== MET30 – F-box protein MET30 in Saccharomyces cerevisiae ==

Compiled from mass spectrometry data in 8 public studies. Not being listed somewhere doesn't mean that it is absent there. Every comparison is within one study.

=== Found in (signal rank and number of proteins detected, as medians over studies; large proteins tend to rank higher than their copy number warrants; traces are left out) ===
- cultured cells: no. 2600 of 3800 (3 studies, 2400 to 2900)

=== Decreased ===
- Saccharomyces cerevisiae BY4741 cells | 2 h glycerol at 37°C vs glucose, wild type | 2.1-fold (n=4)

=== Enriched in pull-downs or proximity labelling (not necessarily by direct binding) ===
- anti-GFP pull-downs from Saccharomyces cerevisiae cells expressing GFP or GFP-Sgt1 | GFP-Sgt1 pull-down vs GFP alone, at 30 °C | 5.9-fold (n=4)
- anti-GFP pull-downs from Saccharomyces cerevisiae cells expressing GFP or GFP-Sgt1 | GFP-Sgt1 pull-down vs GFP alone, after heat shock at 42 °C for 30 min | 6.1-fold (n=4)

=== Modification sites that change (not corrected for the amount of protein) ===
- S10 phosphorylation (P39014): Saccharomyces cerevisiae cells grown in synthetic dextrose complete medium | rapamycin for 1 h vs untreated, in npr1 deletion cells | 2.1-fold lower (n=3)
- S10 phosphorylation (P39014): Saccharomyces cerevisiae wild-type cells grown in synthetic dextrose complete medium | nitrogen starvation vs exponential growth, wild type | 2.4-fold lower (n=6)
- S47 phosphorylation (P39014): Saccharomyces cerevisiae BY4741 cells | starvation vs exponential growth | 5.9-fold higher (n=2)
- S71 phosphorylation (P39014): Saccharomyces cerevisiae cells grown in synthetic dextrose complete medium | rapamycin for 1 h vs untreated, in npr1 deletion cells | 2.9-fold lower (n=3)
- S71 phosphorylation (P39014): Saccharomyces cerevisiae wild-type cells grown in synthetic dextrose complete medium | nitrogen starvation vs exponential growth, wild type | 1.5-fold lower (n=6)